== Homo sapiens Immunoglobulin kappa variable 1-12 (IGKV1-12) ==

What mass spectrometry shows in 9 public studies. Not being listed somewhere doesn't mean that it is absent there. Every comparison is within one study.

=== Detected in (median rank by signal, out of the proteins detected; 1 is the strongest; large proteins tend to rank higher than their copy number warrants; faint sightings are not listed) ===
- aqueous humor	no. 340 of 780 (3 studies, 190 to 470)
- gingival crevicular fluid	no. 380 of 880 (1 study)
- ovary	no. 750 of 2300 (1 study)
- bronchoalveolar lavage fluid	no. 670 of 1400 (2 studies, 560 to 780)
- appendix	no. 1400 of 2000 (1 study)
- placenta	no. 1700 of 2500 (1 study)
- head and neck squamous cell carcinoma tumor	no. 6300 of 9200 (1 study)

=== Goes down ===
- WHO grade I meningioma tumour tissue from patients | formalin-fixed paraffin-embedded vs fresh frozen preservation | 6.2-fold (n=8)